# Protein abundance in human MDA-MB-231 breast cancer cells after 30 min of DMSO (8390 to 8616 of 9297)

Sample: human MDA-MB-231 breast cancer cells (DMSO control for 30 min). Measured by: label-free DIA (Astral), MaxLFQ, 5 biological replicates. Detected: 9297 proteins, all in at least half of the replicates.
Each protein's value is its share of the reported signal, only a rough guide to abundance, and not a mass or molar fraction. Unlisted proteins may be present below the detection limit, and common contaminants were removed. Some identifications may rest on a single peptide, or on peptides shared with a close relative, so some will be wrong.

rank	gene	abundance (ppm)	detected in
8390	IRF1	0.99	4/5
8391	ELL2	0.98	5/5
8392	RELT	0.98	5/5
8393	ARMC7	0.98	5/5
8394	GPAT2	0.98	5/5
8395	BHLHE40	0.98	5/5
8396	SDR16C5	0.97	5/5
8397	SAMD12	0.97	5/5
8398	ITPKA	0.97	5/5
8399	E4F1	0.97	5/5
8400	RNF115	0.97	5/5
8401	DSE	0.97	5/5
8402	EGR1	0.96	4/5
8403	PLEKHG2	0.96	5/5
8404	FAM118A	0.96	5/5
8405	TOMM40L	0.96	5/5
8406	POLL	0.96	5/5
8407	ZNF174	0.96	5/5
8408	CENPA	0.96	5/5
8409	AGO4	0.96	3/5
8410	ANKRD12	0.96	5/5
8411	MBTPS2	0.95	5/5
8412	ZGRF1	0.95	3/5
8413	TMEM260	0.95	5/5
8414	ZNF319	0.95	5/5
8415	KLF13	0.95	5/5
8416	ZBTB8A	0.95	5/5
8417	ZBTB44	0.95	5/5
8418	PTPN21	0.94	5/5
8419	MREG	0.94	3/5
8420	TMEM92	0.94	5/5
8421	KIAA0586	0.94	5/5
8422	USP37	0.94	5/5
8423	TERF1	0.94	5/5
8424	TRIM41	0.94	5/5
8425	ZNF628	0.93	5/5
8426	KLHL26	0.93	5/5
8427	ZNF771	0.93	5/5
8428	HROB	0.93	5/5
8429	PPFIBP2	0.93	5/5
8430	NIPA2	0.93	4/5
8431	DGCR6	0.93	5/5
8432	SIRT7	0.93	4/5
8433	FABP1	0.92	4/5
8434	UVSSA	0.92	5/5
8435	ARHGAP24	0.92	5/5
8436	POLH	0.92	5/5
8437	S100A5	0.92	4/5
8438	SPATC1L	0.91	3/5
8439	PRDM2	0.91	5/5
8440	MARVELD2	0.91	5/5
8441	PIGN	0.91	5/5
8442	DEPDC1	0.91	5/5
8443	SLC1A3	0.91	5/5
8444	MCM10	0.91	5/5
8445	ETV4	0.91	4/5
8446	CEP63	0.9	5/5
8447	CLCN5	0.9	5/5
8448	N4BP2L2	0.9	5/5
8449	CPAP	0.9	5/5
8450	GMFG	0.9	3/5
8451	CELSR1	0.9	3/5
8452	SETD9	0.89	5/5
8453	CERK	0.89	5/5
8454	SWSAP1	0.89	3/5
8455	LSM11	0.89	5/5
8456	ARHGAP8	0.89	3/5
8457	HIVEP3	0.89	5/5
8458	CPQ	0.89	5/5
8459	PODXL2	0.89	5/5
8460	MANBA	0.89	5/5
8461	RGS20	0.89	5/5
8462	NDST2	0.88	4/5
8463	GBA2	0.88	5/5
8464	CCDC34	0.88	4/5
8465	OXNAD1	0.88	5/5
8466	FBXO33	0.88	3/5
8467	EVI2A	0.88	3/5
8468	COPZ2	0.88	5/5
8469	FBXL3	0.88	5/5
8470	FAM193B	0.88	5/5
8471	MPP2	0.87	4/5
8472	DCAF12	0.87	5/5
8473	SLC11A2	0.87	4/5
8474	REST	0.87	5/5
8475	RARRES2	0.87	5/5
8476	CHST7	0.87	5/5
8477	NATD1	0.87	3/5
8478	BBC3	0.87	5/5
8479	BORA	0.86	4/5
8480	CARD11	0.86	5/5
8481	KPTN	0.86	5/5
8482	SH3RF2	0.86	5/5
8483	MTMR4	0.86	4/5
8484	DOCK8	0.86	4/5
8485	THAP1	0.86	5/5
8486	KPNA5	0.85	5/5
8487	MEF2A	0.85	4/5
8488	STC1	0.85	5/5
8489	NPHP3	0.85	5/5
8490	LRIG1	0.84	5/5
8491	HSPBAP1	0.84	5/5
8492	DDX11L8	0.84	5/5
8493	EDEM2	0.84	5/5
8494	CEP164	0.84	5/5
8495	SPPL3	0.84	5/5
8496	SOCS6	0.84	5/5
8497	CFI	0.84	5/5
8498	ADGRG6	0.84	5/5
8499	RWDD3	0.83	5/5
8500	FBXL2	0.83	5/5
8501	ARHGEF3	0.83	5/5
8502	ZNF48	0.83	5/5
8503	PTPN13	0.83	5/5
8504	SHC3	0.83	5/5
8505	DOCK10	0.83	5/5
8506	ZFP64	0.83	5/5
8507	C16orf87	0.83	5/5
8508	WDFY2	0.83	5/5
8509	ZCCHC14	0.82	5/5
8510	ITPKB	0.82	5/5
8511	MOAP1	0.82	3/5
8512	WASF3	0.82	5/5
8513	PTPN18	0.82	3/5
8514	TESMIN	0.82	5/5
8515	RNF26	0.82	5/5
8516	DENND5A	0.82	5/5
8517	METTL2A	0.82	4/5
8518	SEMA6B	0.82	5/5
8519	ADCY7	0.82	5/5
8520	RNF216	0.81	5/5
8521	PDE7A	0.81	5/5
8522	FAM117B	0.81	5/5
8523	TMEM141	0.81	5/5
8524	HSPA2	0.81	5/5
8525	NIPAL2	0.81	5/5
8526	HDAC9	0.81	5/5
8527	CRLS1	0.8	5/5
8528	ZDHHC2	0.8	4/5
8529	ZNF655	0.8	5/5
8530	AMN1	0.8	5/5
8531	TRAF4	0.8	3/5
8532	KDM2B	0.8	5/5
8533	CITED2	0.8	4/5
8534	PITPNM2	0.8	4/5
8535	SCMH1	0.8	5/5
8536	MUTYH	0.8	5/5
8537	CCNE2	0.79	5/5
8538	PITX1	0.79	5/5
8539	RWDD2A	0.79	5/5
8540	ZNF526	0.79	5/5
8541	RGS12	0.79	5/5
8542	ACAD11	0.79	4/5
8543	ADIPOR1	0.79	5/5
8544	SMIM7	0.79	5/5
8545	SPARCL1	0.78	5/5
8546	RCBTB1	0.78	5/5
8547	SH2B3	0.78	5/5
8548	PGAP6	0.78	5/5
8549	SBNO2	0.78	5/5
8550	WDR91	0.78	5/5
8551	PEX26	0.78	5/5
8552	CCDC77	0.77	5/5
8553	COP1	0.77	5/5
8554	ZNF414	0.77	5/5
8555	CTDSP1	0.77	5/5
8556	GNPTAB	0.77	4/5
8557	SLC39A13	0.77	3/5
8558	VWA1	0.77	5/5
8559	SYNC	0.76	5/5
8560	ZMYND19	0.76	5/5
8561	BOK	0.76	5/5
8562	TMEM175	0.76	5/5
8563	ZNF184	0.75	5/5
8564	RHOJ	0.75	5/5
8565	OAF	0.75	4/5
8566	ZNF407	0.75	5/5
8567	FOXN2	0.75	5/5
8568	ZBTB12	0.75	5/5
8569	IGLL5	0.75	5/5
8570	TTC3	0.75	5/5
8571	N4BP2	0.75	5/5
8572	NUAK2	0.75	5/5
8573	EVL	0.75	4/5
8574	SPATA13	0.74	5/5
8575	TRMT12	0.74	5/5
8576	FBRSL1	0.74	5/5
8577	TRIM23	0.74	5/5
8578	SP4	0.73	5/5
8579	KCTD6	0.73	5/5
8580	PCMTD2	0.73	5/5
8581	TGFA	0.73	5/5
8582	BMP1	0.73	5/5
8583	TMEM134	0.73	5/5
8584	PEX10	0.72	5/5
8585	GDPD1	0.72	5/5
8586	SLC37A3	0.71	5/5
8587	SLC29A3	0.71	5/5
8588	CFAP47	0.71	4/5
8589	ST3GAL2	0.71	5/5
8590	RYK	0.71	5/5
8591	OTUD3	0.71	3/5
8592	SPRY1	0.71	5/5
8593	DCAF4	0.7	5/5
8594	SRGN	0.7	4/5
8595	DENND3	0.7	5/5
8596	IFITM10	0.7	5/5
8597	MOSPD3	0.7	5/5
8598	H2BC19P/H2BC20P	0.7	3/5
8599	ZNF689	0.7	4/5
8600	ZFHX3	0.7	5/5
8601	PHOX2B	0.69	5/5
8602	DCAF15	0.69	5/5
8603	MBOAT1	0.69	5/5
8604	MRPL36	0.69	5/5
8605	PHLPP1	0.68	5/5
8606	FOXO3	0.68	5/5
8607	ZEB2	0.68	5/5
8608	FAAH	0.68	3/5
8609	LGALS12	0.68	4/5
8610	FGGY	0.68	5/5
8611	ZKSCAN3	0.67	5/5
8612	ZFP62	0.67	5/5
8613	ZNF581	0.67	3/5
8614	KIF24	0.67	5/5
8615	GFOD1	0.67	5/5
8616	BTRC	0.67	3/5